**SMC6 – Structural maintenance of chromosomes 6, Gallus gallus**

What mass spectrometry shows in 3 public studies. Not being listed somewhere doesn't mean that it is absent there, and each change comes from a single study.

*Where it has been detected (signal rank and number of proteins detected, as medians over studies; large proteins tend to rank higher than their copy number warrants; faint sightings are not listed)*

bursa of Fabricius (Gallus gallus with Reticuloendotheliosis virus)  rank 2400 of 5600 (1 study)
DT40 cells  rank 3000 of 6100 (1 study)

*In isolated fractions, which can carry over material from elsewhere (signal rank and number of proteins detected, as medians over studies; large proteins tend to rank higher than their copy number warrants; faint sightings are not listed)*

DT40 cells, chromatin  rank 840 of 4200 (1 study)